## Ckm (Creatine kinase M-type) in Mus musculus [P07310]

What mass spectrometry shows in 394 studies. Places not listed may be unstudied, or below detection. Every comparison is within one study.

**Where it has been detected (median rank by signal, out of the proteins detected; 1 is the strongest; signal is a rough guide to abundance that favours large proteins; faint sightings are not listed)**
- skeletal muscle: #2 of 2800 (17 studies, middle half 1 to 7)
- quadriceps muscle: #3 of 3100 (3 studies, 2 to 4)
- rectus femoris muscle: #3 of 2700 (1 study)
- muscle: #4 of 3500 (3 studies, 4 to 5)
- gastrocnemius muscle: #4 of 2300 (8 studies, middle half 2 to 4)
- tibialis anterior muscle: #4 of 1900 (4 studies, 2 to 5)
- triceps brachii muscle: #5 of 2000 (1 study)
- extensor digitorum longus muscle: #7 of 3400 (2 studies, 4 to 10)
- diaphragm: #10 of 6100 (1 study)
- soleus muscle: #7 of 2700 (9 studies, middle half 4 to 15)
- flexor digitorum brevis muscle: #8 of 1700 (1 study)
- heart infarct border zone: #11 of 2900 (1 study)
- right atrium: #22 of 5500 (2 studies, 20 to 25)
- left atrium: #24 of 5300 (2 studies, 20 to 28)
- right ventricle: #24 of 4800 (4 studies, 19 to 34)
- left ventricle: #24 of 4600 (7 studies, 16 to 87)
- heart: #21 of 3200 (39 studies, middle half 16 to 32)
- heart left ventricle: #21 of 2500 (8 studies, middle half 17 to 46)
- cardiomyocytes: #23 of 1600 (4 studies, 7 to 200)
- muscle-tendon junction: #44 of 3400 (1 study)
- pelvis: #61 of 6100 (1 study)
- back skin: #58 of 3600 (1 study)
- skeletal muscle fibers: #41 of 1500 (3 studies, 25 to 51)
- forepaw: #87 of 3500 (1 study)
- brown adipose tissue: #110 of 4600 (9 studies, middle half 96 to 380)
- skin: #80 of 2600 (3 studies, 28 to 240)
- ear dermis: #80 of 2000 (1 study)
- cardiac outflow tract: #160 of 6200 (1 study)
- forearm bone: #180 of 6400 (1 study)
- sciatic nerve: #180 of 5800 (4 studies, 100 to 280)
- synovial fluid: #110 of 2000 (1 study)
- femur: #180 of 3700 (2 studies, 63 to 290)
- prostate: #160 of 3100 (2 studies, 74 to 250)
- tendon: #140 of 2300 (3 studies, 59 to 460)
- subcutaneous white adipose tissue: #240 of 5900 (2 studies, 220 to 250)
- peritoneal fluid: #39 of 160 (1 study)
- skeletal muscle endothelial cells: #89 of 810 (1 study)
- thoracic aorta: #220 of 4400 (2 studies, 110 to 330)
- embryonic heart ventricle: #77 of 500 (1 study)
- epididymal white adipose tissue: #240 of 4800 (5 studies, 88 to 2300)
- C2C12 myotubes: #220 of 3700 (4 studies, 69 to 460)
- aorta: #180 of 1900 (5 studies, 59 to 1500)
- cerebrospinal fluid: #120 of 900 (6 studies, 51 to 930)
- nucleus accumbens: #250 of 3400 (2 studies, 90 to 400)
- blood plasma (Mus musculus with Candida albicans): #95 of 450 (1 study)
- bone marrow: #190 of 1700 (2 studies, 150 to 230)
- carotid artery: #84 of 300 (1 study)
- visceral adipose tissue: #400 of 6400 (2 studies, 100 to 700)
- cecum: #330 of 4200 (1 study)
- stomach: #450 of 7400 (2 studies, 330 to 580)
- dorsal root ganglion: #480 of 7900 (3 studies, 130 to 800)
- bronchoalveolar lavage fluid: #220 of 1500 (2 studies, 170 to 270)
- cerebellum: #530 of 5700 (6 studies, 61 to 4600)
- cochlea: #250 of 1300 (1 study)
- afferent mesenteric lymph: #130 of 330 (1 study)
- neural retina: #540 of 5300 (1 study)
- lung: #530 of 5000 (17 studies, middle half 250 to 750)
- nucleus pulposus: #500 of 4300 (1 study)
- colon (Mus musculus with Citrobacter rodentium): #530 of 4700 (1 study)
- heart endothelial cells: #230 of 820 (1 study)
- adipose tissue: #680 of 6500 (1 study)
- blood plasma: #240 of 760 (11 studies, middle half 190 to 420)
- spinal cord: #490 of 3300 (6 studies, 63 to 1900)
- colon: #500 of 3300 (10 studies, middle half 390 to 840)
- cornea: #280 of 1000 (2 studies, 110 to 450)
- intestine: #590 of 4500 (3 studies, 340 to 680)
- blood serum: #240 of 680 (4 studies, 120 to 610)
- small intestine: #780 of 6900 (1 study)
- muscle satellite cells: #520 of 2700 (1 study)
- subcutaneous adipose tissue: #1000 of 8700 (1 study)
- thymus: #990 of 7900 (2 studies, 55 to 1900)
- retina: #710 of 3800 (6 studies, 160 to 2200)
- mammary xenograft tumor (Homo sapiens with Mus musculus): #1200 of 8100 (1 study)
- sperm: #1000 of 4600 (2 studies, 430 to 1600)
- sublingual gland: #920 of 3900 (1 study)
- brain: #1200 of 6000 (15 studies, middle half 570 to 2500)
- ileum: #610 of 1600 (3 studies, 340 to 3200)
- lineage-negative bone marrow cells: #990 of 4000 (1 study)
- bone marrow inflammatory monocytes: #1300 of 6700 (1 study)
- cerebral cortex: #1300 of 6900 (6 studies, 60 to 4300)
- submandibular gland: #1000 of 3900 (1 study)
- striatum: #1300 of 6100 (4 studies, 270 to 2000)
- cornea (Mus musculus with Homo sapiens): #500 of 830 (1 study)
- muscle stem cells: #1300 of 5900 (2 studies, 35 to 2600)
- ileum (Mus musculus with Schistosoma mansoni): #590 of 1100 (1 study)
- mesangial cells: #1100 of 3500 (1 study)
- lung tumor: #1300 of 4400 (1 study)
- urine: #860 of 2000 (1 study)
- oocytes: #1200 of 3900 (2 studies, 680 to 1800)
- pancreatic epithelial cells: #1500 of 5400 (1 study)
- intestinal smooth muscle: #620 of 960 (1 study)
- hypothalamus: #1600 of 6300 (4 studies, 110 to 3200)
- spleen: #1900 of 8300 (3 studies, 360 to 5700)
- kidney: #1700 of 6800 (7 studies, 130 to 5200)
- lung endothelial cells: #630 of 900 (1 study)
- jejunum: #1600 of 5400 (3 studies, 650 to 2000)
- aortic root: #1100 of 2400 (1 study)
- bloodstream-form parasites (Trypanosoma brucei brucei with Mus musculus): #1600 of 5300 (1 study)
- frontal cortex: #1700 of 5400 (2 studies, 1300 to 2000)
- lens fiber cells: #1100 of 2300 (1 study)
- glomerulus: #1800 of 6100 (3 studies, 890 to 2700)
- peritoneal exudate cells: #1600 of 4700 (1 study)
- liver: #1700 of 4900 (37 studies, middle half 950 to 2700)
- hippocampus: #1600 of 4500 (20 studies, middle half 520 to 2000)
- glomerular endothelial cells: #1500 of 4000 (1 study)
- podocytes: #1400 of 3500 (1 study)
- pancreas: #2100 of 7400 (2 studies, 280 to 4000)
- olfactory bulb: #1500 of 3600 (3 studies, 1300 to 2100)
- superior mesenteric artery: #1300 of 2400 (1 study)
- blastocyst: #1900 of 5200 (2 studies, 110 to 3700)
- circle of Willis: #1700 of 4000 (1 study)
- astrocytes: #2300 of 6800 (2 studies, 290 to 4300)
- cortical neurons: #2000 of 4700 (2 studies, 690 to 3300)
- bone marrow neutrophils: #1800 of 3400 (1 study)
- late 2-cell embryo: #2200 of 5200 (2 studies, 1800 to 2700)
- brain endothelial cells: #2700 of 7200 (1 study)
- neural stem cells: #2600 of 6500 (2 studies, 2500 to 2700)
- tenocytes: #2500 of 6200 (1 study)
- Th2 cells: #2800 of 7100 (1 study)
- proximal colon: #2600 of 5900 (1 study)
- cortex: #2200 of 4200 (1 study)
- primary myoblasts: #2200 of 4100 (1 study)
- late 1-cell embryo: #2500 of 5200 (2 studies, 2300 to 2700)
- dentate gyrus granule cell layer: #2200 of 3700 (1 study)
- distal colon: #3000 of 6000 (1 study)
- testis: #3900 of 9600 (2 studies, 2300 to 5500)
- fetal liver HSPCs: #2600 of 3800 (1 study)
- microglia: #3700 of 7400 (3 studies, 1700 to 6400)
- blood myeloid cells: #3600 of 6000 (1 study)
- AML cells: #3500 of 5600 (1 study)
- kidney glomerulus: #4500 of 8800 (1 study)
- ovary: #5200 of 7900 (1 study)
- thalamus: #5600 of 8800 (1 study)
- spinal cord macrophages: #5700 of 8400 (1 study)

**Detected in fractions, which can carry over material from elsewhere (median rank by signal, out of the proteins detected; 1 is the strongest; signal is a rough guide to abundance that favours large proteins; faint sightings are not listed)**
- gastrocnemius muscle, soluble fraction: #1 of 4300 (1 study)
- skeletal muscle, soluble fraction: #1 of 3100 (1 study)
- skeletal muscle, cytosol: #1 of 1500 (1 study)
- triceps brachii muscle, soluble fraction: #2 of 720 (1 study)
- skeletal muscle, insoluble fraction: #6 of 1800 (1 study)
- skeletal muscle, myofibrillar fraction: #12 of 1100 (1 study)
- lung, nuclear extract: #52 of 7400 (1 study)
- triceps brachii muscle, myofibrillar fraction: #15 of 460 (1 study)
- heart left ventricle, soluble fraction: #51 of 3800 (1 study)
- heart, membranes: #52 of 3800 (2 studies, 25 to 80)
- skeletal muscle, integral membranes: #34 of 1100 (1 study)
- C2C12 myotubes, culture medium: #77 of 1200 (1 study)
- blood serum, depleted of abundant proteins: #100 of 1700 (2 studies, 32 to 170)
- blood plasma, extracellular vesicles: #110 of 1500 (1 study)
- COPI vesicles: #69 of 560 (1 study)
- striatum, synaptosomes: #360 of 7800 (1 study)
- sciatic nerve, myelin: #160 of 1000 (1 study)
- skeletal muscle, mitochondria: #170 of 1000 (1 study)
- heart, mitochondria: #200 of 1300 (8 studies, middle half 170 to 260)
- tail tendon, soluble fraction: #300 of 2600 (1 study)
- liver, membranes: #460 of 3500 (1 study)
- heart, integral membranes: #270 of 1100 (1 study)
- heart, decellularized extracellular matrix: #540 of 2600 (1 study)
- urinary bladder, integral membranes: #470 of 1800 (1 study)
- primary myoblasts, cytoplasm: #710 of 3800 (1 study)
- brown adipose tissue, mitochondria: #790 of 4300 (1 study)
- lung, soluble fraction: #560 of 1900 (1 study)

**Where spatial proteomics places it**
- cytoplasm: liver

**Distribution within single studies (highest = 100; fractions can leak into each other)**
- right ventricle 100, left ventricle 100, right atrium 43, left atrium 38
- skeletal muscle 100, heart 11, liver 4, kidney 4, down to spleen 3
- morula 100, 4-cell embryo 29, 8-cell embryo 22, late 1-cell embryo 17, down to blastocyst 10
- skeletal muscle 100, muscle-tendon junction 78, tendon 44
- cerebellum 100, cerebral cortex 45, hippocampus 44
- brain 100, liver 97, kidney 37
- skeletal muscle 100, heart 12, bone marrow 5, large intestine 1, down to kidney 1
- sciatic nerve 100, paw skin 88, dorsal root ganglion 10, dorsal spinal cord 3
- fractions of neural stem cells: cytosol 100, whole 50, nucleus 7

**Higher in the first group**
- blood plasma of haptoglobin-knockout mice; 5 days after Trypanosoma brucei brucei infection vs before infection, in haptoglobin-knockout mice: 71x (n=4)
- blood plasma of C57BL/6 (Black) mice; 12 days after Trypanosoma brucei brucei infection vs before infection, in control Black mice: 51x (n=3)
- blood plasma of haptoglobin-knockout mice; 12 days after Trypanosoma brucei brucei infection vs before infection, in haptoglobin-knockout mice: 49x (n=3)
- serum of adult male DBA/2 mice; malaria-associated ARDS at 7 days post-infection vs uninfected control: 11x (n=4)
- serum of adult male DBA/2 mice; malaria-associated ARDS at 9 days post-infection vs uninfected control: 7.4x (n=4)
- C2C12 mouse myoblast cells; Zbed6 knockout vs wild type: 6.4x
- colon of adult C57BL/6 mice; DSS-induced colitis vs healthy control: 2.1x (n=2)
- EpCAM+ colonic epithelial cells sorted from distal colon of C57BL/6 mice; C. rodentium-attached vs non-attached cells, wild-type infection at 6 dpi: 2.7x (n=3)
- EpCAM+ colonic epithelial cells sorted from distal colon of C57BL/6 mice; C. rodentium-attached vs non-attached cells, CRM12 infection at 6 dpi: 2.4x (n=3)
- mouse embryonic stem cell lines cultured in 2i medium without feeders; NOD vs B6 strain background: 1.4x (n=9)
- kidney of mice with hepatocyte-specific Uox deletion and control mice; liver-specific Uox knockout vs control: 3x (n=6)
- oocytes isolated from mouse ovaries; postnatal day 5 vs day 2: 2.1x (n=6)

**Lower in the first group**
- aorta of Ldlr-deficient mice; high-fat diet vs regular chow diet, 6 months: 2.2x (n=4)
- C2C12 mouse myotubes; T-cadherin siRNA vs control siRNA: 1.7x (n=4)
- C2C12 mouse myotubes; sorafenib vs DMSO: 3.3x (n=3)
- decellularized extracellular matrix of colon from mice; DSS colitis day 10 vs healthy: 2.4x (n=5)
- mouse embryonic stem cells (E14TG2a) differentiated towards epiblast-like cells; 72 h of epiblast-like cell induction vs untreated: quantified only in 0 min (n=4)
- gastrocnemius muscle of adult male mice; COX10 knockout vs wild type: 3.2x (n=3)
- hearts of 26-day-old Bud23 fl/fl mice; Bud23 knockout (Mck-Cre) vs Cre-negative littermate control: 1.9x (n=3)
- ultrapure mitochondria isolated from hearts of 17-week-old mice; Ssbp1 knockout vs control: 1.8x (n=5)
- heart tissue of mice; heterozygous Chchd10 mutant knock-in vs wild type: 1.6x (n=4)
- heart of young mice; cardiac-specific Cox10 knockout vs wild type: 1.8x (n=5)
- heart tissue of mice; Barth syndrome model vs wild type, both given solvent: 2.6x (n=3)
- hearts of mice; AAV wild-type Rbm20 vs PBS, in wild-type mice: 1.4x (n=4)
- hearts of mice; Rbm20-R636Q homozygous (DCM) vs wild type, both given PBS: 1.5x (n=4)
- intestinal epithelial cells isolated from the colon of mice; wild-type Citrobacter rodentium infection vs uninfected: 1.9x (n=2)
- quiescent primary lung fibroblasts from mice, grown to confluence in culture; 32 °C vs 37 °C, both in 350 mOsm/l medium: 1.7x (n=2)
- CD11b-positive microglia isolated from cerebrum of mice; APP NL-G-F knock-in vs wild type, 6 months old: 1.6x (n=3)
- CD11b-positive microglia isolated from cerebrum of mice; APP NL-G-F knock-in vs wild type, 12 months old: 2.5x (n=3)
- primary hepatocytes isolated from liver of adult male C57BL/6NTac mice and 2D-cultured vs liver of adult male C57BL/6NTac mice; 24 h 2D culture of primary hepatocytes vs whole liver: 6.4x (n=8)
- right ventricle of mice; Pkp2 conditional knockout vs control: 1.6x (n=5)
- superior mesenteric artery of 14-week-old mice; smooth muscle-specific LRP1 knockout vs wild type: quantified only in wild type (n=4)

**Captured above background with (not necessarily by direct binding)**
- BiCAP GFP-trap pull-downs of FAM134B1-Venus fragment complexes from C2C12 myotubes; doxycycline-induced V2 complementation vs no doxycycline: 2.4x (n=4)
- streptavidin pull-downs of biotinylated proteins from mouse cortical neurons; PSD95 turboID vs no turboID: quantified only in PSD95 turboID (n=2)
- biotinylated proteins captured from hippocampal CA1 pyramidal neurons of mice; PSD95 intrabody-TurboID vs control TurboID, wild-type mice, 1 month: 4.5x (n=4)
- streptavidin pull-downs with biotinylated RNA oligonucleotides from lysate of mouse NSC-34 cells; Biotin-pd7SK pull-down vs scrambled Biotin-scr control: quantified only in 7SK pull-down (n=3)
- sciatic nerve axoplasm of mice, pulled down with biotinylated RNA; B2 SINE 5' fragment RNA pull-down vs biotin-only pull-down: 3.6x (n=3)
- sciatic nerve axoplasm of mice, pulled down with biotinylated RNA; B2 SINE 3' fragment RNA pull-down vs biotin-only pull-down: 2.8x (n=3)

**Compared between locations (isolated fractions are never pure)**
- Mus musculus; dorsal spinal cord vs dorsal root ganglia: 2.9x lower (n=6)
- Mus musculus; heart vs skeletal muscle: 8.9x lower (n=4)
- Mus musculus; kidney vs brain: 2.7x lower (n=2)
- Mus musculus nuclear extract; kidney vs liver, ZT4: 2.9x higher (n=3)
- heart tissue of mice; left atrium vs left ventricle: 2.6x lower (n=3)
- mouse neural stem cells; nucleus vs whole cell input: 6.2x lower (n=4)
- mouse neural stem cells; nucleus vs cytosol: 14x lower (n=4)
- heart tissue of mice; right atrium vs right ventricle: 2.4x lower (n=3)
- myosin-heavy-chain-immunolabeled, laser-microdissected skeletal muscle fibers from soleus and tibialis anterior of wild-type mice; type IIa vs type I fibers: 1.6x higher (n=13)
- myosin-heavy-chain-immunolabeled, laser-microdissected skeletal muscle fibers from soleus and tibialis anterior of wild-type mice; type IIb vs type I fibers: 4x higher (n=15)
- myosin-heavy-chain-immunolabeled, laser-microdissected skeletal muscle fibers from soleus and tibialis anterior of wild-type mice; type IIx vs type I fibers: 2.7x higher (n=13)
- myosin-heavy-chain-immunolabeled, laser-microdissected skeletal muscle fibers from soleus and tibialis anterior of wild-type mice; type IIx vs type IIb fibers: 1.6x lower (n=13)
- Mus musculus; epithelial cell-enriched fraction vs whole jejunum tissue: 5.7x lower (n=9)
- soleus muscle of mice, dissected into parts; tendon vs central muscle: 2.3x lower (n=4)

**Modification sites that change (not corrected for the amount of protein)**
- K116 ubiquitylation (GlyGly on lysine) (P07310): tibialis anterior muscle of adult C57BL/6 mice electroporated with plasmid; MuRF1 overexpression vs empty vector control: 1.6x higher (n=4)
- K15 ubiquitylation (GlyGly on lysine) (P07310): tibialis anterior muscle of adult C57BL/6 mice electroporated with plasmid; MuRF1 overexpression vs empty vector control: 1.5x higher (n=4)
- S372 phosphorylation (P07310): hearts of 15-week-old male FVB mice; ErbB2 knock-in with ERRα knockout vs wild type: 2.6x higher (n=5)